== Tubercidin versus vehicle in SARS-CoV-2-infected human A549-ACE2 cells ==

ACE2-expressing A549 lung adenocarcinoma cells were pretreated with 1 µM tubercidin or DMSO vehicle for 3 hours, infected with SARS-CoV-2 (MOI 0.1), and lysed 24 hours later. Tubercidin, an adenosine analogue, was proposed to block the viral NSP16 cap 2'-O-methyltransferase, which viruses need to escape innate immune recognition of their RNA.

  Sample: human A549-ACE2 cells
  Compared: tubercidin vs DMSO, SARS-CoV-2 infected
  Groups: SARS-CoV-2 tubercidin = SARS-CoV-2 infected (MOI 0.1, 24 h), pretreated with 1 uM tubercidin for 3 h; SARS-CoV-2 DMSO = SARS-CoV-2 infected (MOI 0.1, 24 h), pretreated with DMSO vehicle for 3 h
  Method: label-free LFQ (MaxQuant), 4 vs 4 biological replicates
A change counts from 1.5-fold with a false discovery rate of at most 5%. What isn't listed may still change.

Of 4563 proteins tested, 55 were higher and 158 lower in “SARS-CoV-2 tubercidin” than in “SARS-CoV-2 DMSO”.

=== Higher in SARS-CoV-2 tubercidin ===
gene_name	description	factor	same_direction_in	q
PHLDA3	Pleckstrin homology-like domain family A member 3	5.2-fold	4/4	1e-05
CDKN1A	Cyclin-dependent kinase inhibitor 1	3.1-fold	4/4	0.0008
SMOX	Spermine oxidase	2.8-fold	4/4	2e-05
TNFRSF10B	Tumor necrosis factor receptor superfamily member 10B	2.7-fold	4/4	6e-06
FAS	Tumor necrosis factor receptor superfamily member 6	2.5-fold	4/4	2e-05
MAK16	Protein MAK16 homolog	2.3-fold	4/4	0.01
CHMP1B	Charged multivesicular body protein 1b	2.3-fold	4/4	2e-05
SLC30A1	Proton-coupled zinc antiporter SLC30A1	2.3-fold	4/4	8e-06
CEBPB	CCAAT/enhancer-binding protein beta	2.2-fold	4/4	4e-05
KCMF1	E3 ubiquitin-protein ligase KCMF1	2.2-fold	4/4	0.0004
FDXR	NADPH:adrenodoxin oxidoreductase, mitochondrial	2-fold	4/4	2e-06
NR0B1	Nuclear receptor subfamily 0 group B member 1	2-fold	4/4	0.007
RIOK3	Serine/threonine-protein kinase RIO3	2-fold	4/4	0.0002
THG1L	Probable tRNA(His) guanylyltransferase	2-fold	4/4	0.0005
SERPINE1	Plasminogen activator inhibitor 1	1.9-fold	4/4	0.0002
SLC38A1	Sodium-coupled neutral amino acid symporter 1	1.9-fold	3/3	0.05
RRM2B	Ribonucleoside-diphosphate reductase subunit M2 B	1.8-fold	4/4	0.0001
PARD6B	Partitioning defective 6 homolog beta	1.8-fold	2/2	0.02
TNFRSF10A	Tumor necrosis factor receptor superfamily member 10A	1.8-fold	4/4	0.0003
SNRPD1	Small nuclear ribonucleoprotein Sm D1	1.8-fold	4/4	0.0008
ASNS	Asparagine synthetase [glutamine-hydrolyzing]	1.8-fold	4/4	9e-07
TIGAR	Fructose-2,6-bisphosphatase TIGAR	1.8-fold	4/4	4e-06
EPHA2	Ephrin type-A receptor 2	1.8-fold	4/4	1e-05
AJUBA	LIM domain-containing protein ajuba	1.7-fold	4/4	0.003
CHTOP	Chromatin target of PRMT1 protein	1.7-fold	4/4	0.001
ARHGEF2	Rho guanine nucleotide exchange factor 2	1.7-fold	4/4	3e-05
TP53I3	Quinone oxidoreductase PIG3	1.7-fold	4/4	5e-06
CBX4	E3 SUMO-protein ligase CBX4	1.6-fold	3/3	0.01
NSA2	Ribosome biogenesis protein NSA2 homolog	1.6-fold	4/4	0.0003
SRXN1	Sulfiredoxin-1	1.6-fold	4/4	2e-05
RPL7L1	Ribosomal protein uL30-like	1.6-fold	4/4	0.003
FBXO22	F-box only protein 22	1.6-fold	4/4	0.0003
RAP2B	Ras-related protein Rap-2b	1.6-fold	4/4	2e-05
REXO4	RNA exonuclease 4	1.6-fold	4/4	0.0006
ISCU	Iron-sulfur cluster assembly enzyme ISCU	1.6-fold	4/4	0.0003
PSAT1	Phosphoserine aminotransferase	1.6-fold	4/4	1e-05
ZNF830	Zinc finger protein 830	1.6-fold	2/2	0.03
FTH1	Ferritin heavy chain	1.6-fold	4/4	1e-05
FGF2	Fibroblast growth factor 2	1.6-fold	4/4	0.0003
EIF1/EIF1B	Eukaryotic translation initiation factor 1	1.6-fold	4/4	3e-06
GPC1	Glypican-1	1.6-fold	4/4	4e-05
ATP5PB	ATP synthase peripheral stalk subunit b, mitochondrial	1.6-fold	4/4	0.0004
PHGDH	D-3-phosphoglycerate dehydrogenase	1.6-fold	4/4	3e-06
HMOX1	Heme oxygenase 1	1.5-fold	4/4	4e-06
PHYH	Phytanoyl-CoA dioxygenase, peroxisomal	1.5-fold	4/4	0.002
CNOT11	CCR4-NOT transcription complex subunit 11	1.5-fold	4/4	0.04
MT-ND4	NADH-ubiquinone oxidoreductase chain 4	1.5-fold	4/4	0.02
SARS1	Serine--tRNA ligase, cytoplasmic	1.5-fold	4/4	4e-06
EIF5	Eukaryotic translation initiation factor 5	1.5-fold	4/4	3e-06
SMG9	Nonsense-mediated mRNA decay factor SMG9	1.5-fold	4/4	0.002
MAFK	Transcription factor MafK	1.5-fold	4/4	0.02
UQCC1	Ubiquinol-cytochrome c reductase complex assembly factor 1	1.5-fold	4/4	0.003
SQSTM1	Sequestosome-1	1.5-fold	4/4	3e-06
ARFRP1	ADP-ribosylation factor-related protein 1	1.5-fold	4/4	0.004
SLC1A4	Neutral amino acid transporter A	1.5-fold	4/4	0.007

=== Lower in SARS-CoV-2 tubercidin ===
gene	name	organism	factor	same_direction_in	q
N	Nucleoprotein	Severe acute respiratory syndrome coronavirus 2	11-fold	4/4	9e-07
UBE2C	Ubiquitin-conjugating enzyme E2 C	Homo sapiens	7-fold	2/2	9e-07
ANLN	Anillin	Homo sapiens	5.9-fold	4/4	7e-05
CIT	Citron Rho-interacting kinase	Homo sapiens	4.3-fold	4/4	2e-06
HSPG2	Basement membrane-specific heparan sulfate proteoglycan core protein	Homo sapiens	3.5-fold	4/4	0.0002
SPAG5	Sperm-associated antigen 5	Homo sapiens	3-fold	3/3	1e-05
HMCES	Abasic site processing protein HMCES	Homo sapiens	2.9-fold	4/4	0.02
S	Spike glycoprotein	Severe acute respiratory syndrome coronavirus	2.7-fold	3/3	0.003
UBE2T	Ubiquitin-conjugating enzyme E2 T	Homo sapiens	2.6-fold	2/2	0.0001
SPC24	Kinetochore protein Spc24	Homo sapiens	2.6-fold	4/4	0.002
RIF1	Telomere-associated protein RIF1	Homo sapiens	2.6-fold	4/4	0.0001
FANCI	Fanconi anemia group I protein	Homo sapiens	2.5-fold	4/4	0.001
CXCL5	C-X-C motif chemokine 5	Homo sapiens	2.5-fold	4/4	0.001
DKK1	Dickkopf-related protein 1	Homo sapiens	2.4-fold	2/2	0.0007
RACGAP1	Rac GTPase-activating protein 1	Homo sapiens	2.3-fold	4/4	4e-06
RRM2	Ribonucleoside-diphosphate reductase subunit M2	Homo sapiens	2.3-fold	4/4	0.0003
HAVCR1	Hepatitis A virus cellular receptor 1	Homo sapiens	2.3-fold	2/2	0.001
KIF2C	Kinesin-like protein KIF2C	Homo sapiens	2.2-fold	4/4	0.0001
FADS2	Acyl-CoA 6-desaturase	Homo sapiens	2.2-fold	4/4	5e-07
FADS1	Acyl-CoA (8-3)-desaturase	Homo sapiens	2.2-fold	4/4	6e-06
POMP	Proteasome maturation protein	Homo sapiens	2.2-fold	4/4	1e-05
TGFBI	Transforming growth factor-beta-induced protein ig-h3	Homo sapiens	2.1-fold	4/4	8e-05
TOP2A	DNA topoisomerase 2-alpha	Homo sapiens	2.1-fold	4/4	6e-07
CYP51A1	Lanosterol 14-alpha demethylase	Homo sapiens	2.1-fold	4/4	1e-06
TGFBR2	TGF-beta receptor type-2	Homo sapiens	2.1-fold	4/4	2e-05
AURKB	Aurora kinase B	Homo sapiens	2-fold	3/3	0.001
POLA1	DNA polymerase alpha catalytic subunit	Homo sapiens	2-fold	4/4	0.0003
KIF4A	Chromosome-associated kinesin KIF4A	Homo sapiens	2-fold	4/4	1e-05
DNMT1	DNA (cytosine-5)-methyltransferase 1	Homo sapiens	2-fold	4/4	5e-06
TPX2	Targeting protein for Xklp2	Homo sapiens	2-fold	4/4	0.001
RNF181	E3 ubiquitin-protein ligase RNF181	Homo sapiens	2-fold	4/4	0.0001
IVNS1ABP	Influenza virus NS1A-binding protein	Homo sapiens	2-fold	4/4	0.0005
SERF2	Small EDRK-rich factor 2	Homo sapiens	2-fold	4/4	0.002
P4HA2	Prolyl 4-hydroxylase subunit alpha-2	Homo sapiens	1.9-fold	4/4	2e-05
CYP24A1	1,25-dihydroxyvitamin D(3) 24-hydroxylase, mitochondrial	Homo sapiens	1.9-fold	4/4	1e-05
LAMA5	Laminin subunit alpha-5	Homo sapiens	1.9-fold	4/4	1e-06
KIF23	Kinesin-like protein KIF23	Homo sapiens	1.9-fold	4/4	0.0003
MKI67	Proliferation marker protein Ki-67	Homo sapiens	1.9-fold	4/4	2e-07
CHAF1B	Chromatin assembly factor 1 subunit B	Homo sapiens	1.9-fold	2/2	0.001
SPC25	Kinetochore protein Spc25	Homo sapiens	1.9-fold	2/2	0.0008
AAMP	Angio-associated migratory cell protein	Homo sapiens	1.8-fold	4/4	0.0001
HTRA1	Serine protease HTRA1	Homo sapiens	1.8-fold	3/3	0.05
SPINT2	Kunitz-type protease inhibitor 2	Homo sapiens	1.8-fold	4/4	0.0002
CKS1B	Cyclin-dependent kinases regulatory subunit 1	Homo sapiens	1.8-fold	4/4	0.0007
ATAD2	ATPase family AAA domain-containing protein 2	Homo sapiens	1.8-fold	3/3	0.004
TYMS	Thymidylate synthase	Homo sapiens	1.8-fold	4/4	1e-05
FANCD2	Fanconi anemia group D2 protein	Homo sapiens	1.8-fold	2/2	0.002
KPNA2	Importin subunit alpha-1	Homo sapiens	1.8-fold	4/4	2e-05
SYNE2	Nesprin-2	Homo sapiens	1.8-fold	4/4	5e-05
KIF11	Kinesin-like protein KIF11	Homo sapiens	1.8-fold	4/4	0.0002
FDFT1	Squalene synthase	Homo sapiens	1.8-fold	4/4	9e-07
HPGD	15-hydroxyprostaglandin dehydrogenase [NAD(+)]	Homo sapiens	1.8-fold	4/4	9e-07
ZFAND5	AN1-type zinc finger protein 5	Homo sapiens	1.8-fold	4/4	0.002
NRP1	Neuropilin-1	Homo sapiens	1.8-fold	4/4	4e-05
ITGB4	Integrin beta-4	Homo sapiens	1.8-fold	4/4	1e-05
IQGAP3	Ras GTPase-activating-like protein IQGAP3	Homo sapiens	1.8-fold	4/4	1e-05
NCAPD2	Condensin complex subunit 1	Homo sapiens	1.8-fold	4/4	2e-06
ARHGEF12	Rho guanine nucleotide exchange factor 12	Homo sapiens	1.8-fold	3/3	0.006
TFPI2	Tissue factor pathway inhibitor 2	Homo sapiens	1.8-fold	4/4	0.0008
PCM1	Pericentriolar material 1 protein	Homo sapiens	1.8-fold	4/4	2e-05
STAT2	Signal transducer and activator of transcription 2	Homo sapiens	1.8-fold	2/2	0.02
NRCAM	Neuronal cell adhesion molecule	Homo sapiens	1.8-fold	4/4	2e-06
SQLE	Squalene monooxygenase	Homo sapiens	1.8-fold	4/4	9e-05
LOXL2	Lysyl oxidase homolog 2	Homo sapiens	1.7-fold	3/3	0.002
ITGB5	Integrin beta-5	Homo sapiens	1.7-fold	4/4	2e-05
ZFAND6	AN1-type zinc finger protein 6	Homo sapiens	1.7-fold	3/3	0.004
BICC1	Protein bicaudal C homolog 1	Homo sapiens	1.7-fold	4/4	0.0002
HMGCS1	Hydroxymethylglutaryl-CoA synthase, cytoplasmic	Homo sapiens	1.7-fold	4/4	9e-07
DHFR	Dihydrofolate reductase	Homo sapiens	1.7-fold	4/4	1e-05
TK1	Thymidine kinase, cytosolic	Homo sapiens	1.7-fold	4/4	3e-05
OGT	UDP-N-acetylglucosamine--peptide N-acetylglucosaminyltransferase 110 kDa subunit	Homo sapiens	1.7-fold	4/4	2e-05
ORMDL1/ORMDL2	ORM1-like protein 1	Homo sapiens	1.7-fold	2/2	0.006
TNS4	Tensin-4	Homo sapiens	1.7-fold	4/4	8e-05
TXNDC15	Thioredoxin domain-containing protein 15	Homo sapiens	1.7-fold	4/4	0.0002
PDS5A	Sister chromatid cohesion protein PDS5 homolog A	Homo sapiens	1.7-fold	4/4	0.0001
UNG	Uracil-DNA glycosylase	Homo sapiens	1.7-fold	2/2	0.007
SNX17	Sorting nexin-17	Homo sapiens	1.6-fold	4/4	0.0001
NSD3	Histone-lysine N-methyltransferase NSD3	Homo sapiens	1.6-fold	3/3	0.002
MET	Hepatocyte growth factor receptor	Homo sapiens	1.6-fold	4/4	0.0005
ADD1	Alpha-adducin	Homo sapiens	1.6-fold	4/4	0.0007
SCD	Stearoyl-CoA desaturase	Homo sapiens	1.6-fold	4/4	0.003
WDR62	WD repeat-containing protein 62	Homo sapiens	1.6-fold	4/4	0.004
CCND3	G1/S-specific cyclin-D3	Homo sapiens	1.6-fold	3/3	0.002
PRC1	Protein regulator of cytokinesis 1	Homo sapiens	1.6-fold	4/4	0.009
SIL1	Nucleotide exchange factor SIL1	Homo sapiens	1.6-fold	3/3	0.003
LRP10	Low-density lipoprotein receptor-related protein 10	Homo sapiens	1.6-fold	4/4	0.002
TACC3	Transforming acidic coiled-coil-containing protein 3	Homo sapiens	1.6-fold	4/4	0.001
VCAN	Versican core protein	Homo sapiens	1.6-fold	4/4	8e-05
CDC123	Translation initiation factor eIF2 assembly protein	Homo sapiens	1.6-fold	4/4	0.0007
MTUS1	Microtubule-associated tumor suppressor 1	Homo sapiens	1.6-fold	4/4	3e-05
CPD	Carboxypeptidase D	Homo sapiens	1.6-fold	4/4	4e-05
RPL10	Large ribosomal subunit protein uL16	Homo sapiens	1.6-fold	4/4	1e-05
TTC38	Tetratricopeptide repeat protein 38	Homo sapiens	1.6-fold	3/3	0.01
ARHGAP18	Rho GTPase-activating protein 18	Homo sapiens	1.6-fold	4/4	5e-06
ACSL4	Long-chain-fatty-acid--CoA ligase 4	Homo sapiens	1.6-fold	4/4	0.001
CIP2A	Protein CIP2A	Homo sapiens	1.6-fold	4/4	0.002
PIK3C2A	Phosphatidylinositol 4-phosphate 3-kinase C2 domain-containing subunit alpha	Homo sapiens	1.6-fold	4/4	0.005
DHX37	Probable ATP-dependent RNA helicase DHX37	Homo sapiens	1.6-fold	4/4	0.007
PBK	Lymphokine-activated killer T-cell-originated protein kinase	Homo sapiens	1.6-fold	4/4	9e-06
CKAP5	Cytoskeleton-associated protein 5	Homo sapiens	1.6-fold	4/4	3e-06
NEDD1	Protein NEDD1	Homo sapiens	1.5-fold	4/4	0.0009
AP1G2	AP-1 complex subunit gamma-like 2	Homo sapiens	1.5-fold	2/2	0.008
MUC5B	Mucin-5B	Homo sapiens	1.5-fold	4/4	3e-05
SBNO1	Protein strawberry notch homolog 1	Homo sapiens	1.5-fold	3/3	0.003
AKAP9	A-kinase anchor protein 9	Homo sapiens	1.5-fold	4/4	0.01
ZFYVE16	Zinc finger FYVE domain-containing protein 16	Homo sapiens	1.5-fold	4/4	0.002
UBE2S	Ubiquitin-conjugating enzyme E2 S	Homo sapiens	1.5-fold	4/4	0.004
MPDZ	Multiple PDZ domain protein	Homo sapiens	1.5-fold	3/3	0.006
FNDC3B	Fibronectin type III domain-containing protein 3B	Homo sapiens	1.5-fold	4/4	0.001
BRAT1	Integrator complex assembly factor BRAT1	Homo sapiens	1.5-fold	4/4	0.007
FASN	Fatty acid synthase	Homo sapiens	1.5-fold	4/4	2e-06
HDLBP	Vigilin	Homo sapiens	1.5-fold	4/4	3e-06
PPP2R5E	Serine/threonine-protein phosphatase 2A 56 kDa regulatory subunit epsilon isoform	Homo sapiens	1.5-fold	4/4	0.004
MAD2L1	Mitotic spindle assembly checkpoint protein MAD2A	Homo sapiens	1.5-fold	4/4	0.001
DMAC1	Distal membrane-arm assembly complex protein 1	Homo sapiens	1.5-fold	4/4	0.0004
RCCD1	RCC1 domain-containing protein 1	Homo sapiens	1.5-fold	3/3	0.003
PPP2R5C	Serine/threonine-protein phosphatase 2A 56 kDa regulatory subunit gamma isoform	Homo sapiens	1.5-fold	4/4	0.005
RFC5	Replication factor C subunit 5	Homo sapiens	1.5-fold	4/4	0.001
RFC2	Replication factor C subunit 2	Homo sapiens	1.5-fold	4/4	0.001
FHOD1	FH1/FH2 domain-containing protein 1	Homo sapiens	1.5-fold	4/4	0.002
CHD8	Chromodomain-helicase-DNA-binding protein 8	Homo sapiens	1.5-fold	4/4	0.002
DTWD2	tRNA-uridine aminocarboxypropyltransferase 2	Homo sapiens	1.5-fold	3/3	0.04
TRIM24	Transcription intermediary factor 1-alpha	Homo sapiens	1.5-fold	3/3	0.002
SLC12A2	Solute carrier family 12 member 2	Homo sapiens	1.5-fold	4/4	3e-06
CPNE8	Copine-8	Homo sapiens	1.5-fold	2/2	0.02
RFC4	Replication factor C subunit 4	Homo sapiens	1.5-fold	4/4	0.0007
WDHD1	WD repeat and HMG-box DNA-binding protein 1	Homo sapiens	1.5-fold	4/4	0.0001
MYO15B	Unconventional myosin-XVB	Homo sapiens	1.5-fold	4/4	0.001
PRIM1	DNA primase small subunit	Homo sapiens	1.5-fold	4/4	0.005
AGRN	Agrin	Homo sapiens	1.5-fold	4/4	4e-05
UBL5	Ubiquitin-like protein 5	Homo sapiens	1.5-fold	4/4	0.0006

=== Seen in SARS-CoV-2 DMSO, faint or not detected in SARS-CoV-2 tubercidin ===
symbol	description	matched_species	replicates_detected
ARHGAP29	Rho GTPase-activating protein 29	Homo sapiens	4/4
UHRF1	E3 ubiquitin-protein ligase UHRF1	Homo sapiens	4/4
CEP55	Centrosomal protein of 55 kDa	Homo sapiens	4/4
KIF20A	Kinesin-like protein KIF20A	Homo sapiens	4/4
PLK1	Serine/threonine-protein kinase PLK1	Homo sapiens	4/4
LCMT1	Leucine carboxyl methyltransferase 1	Homo sapiens	4/4
HELLS	Lymphoid-specific helicase	Homo sapiens	4/4
CIZ1	Cip1-interacting zinc finger protein	Homo sapiens	4/4
CDCA3	Cell division cycle-associated protein 3	Homo sapiens	4/4
HMGCR	3-hydroxy-3-methylglutaryl-coenzyme A reductase	Homo sapiens	4/4
HERC2	E3 ubiquitin-protein ligase HERC2	Homo sapiens	4/4
B4GALT4	Beta-1,4-galactosyltransferase 4	Homo sapiens	4/4
TIPIN	TIMELESS-interacting protein	Homo sapiens	4/4
NUF2	Kinetochore protein Nuf2	Homo sapiens	4/4
PLD1	Phospholipase D1	Homo sapiens	4/4
KNSTRN	Small kinetochore-associated protein	Homo sapiens	4/4
AFAP1L2	Actin filament-associated protein 1-like 2	Homo sapiens	4/4
TTK	Dual specificity protein kinase TTK	Homo sapiens	4/4
KIF16B	Kinesin-like protein KIF16B	Homo sapiens	4/4
SPDL1	Protein Spindly	Homo sapiens	4/4
CDCA2	Cell division cycle-associated protein 2	Homo sapiens	4/4
RNF5	E3 ubiquitin-protein ligase RNF5	Homo sapiens	4/4
CHEK1	Serine/threonine-protein kinase Chk1	Homo sapiens	4/4
TMEM223	Transmembrane protein 223	Homo sapiens	4/4
ABL1	Tyrosine-protein kinase ABL1	Homo sapiens	4/4
DENND1A	DENN domain-containing protein 1A	Homo sapiens	4/4
9b	ORF9b protein	Severe acute respiratory syndrome coronavirus	4/4

Nucleoprotein and spike are lower with the drug. Host proteins show a p53 response, with CDKN1A, PHLDA3, FAS, TNFRSF10B, TP53I3 and TIGAR up. Proliferation markers such as UBE2C, ANLN, AURKB, TOP2A, PLK1 and UHRF1 are down. These host changes appear equally in uninfected treated cells, so they reflect the compound itself rather than reduced infection.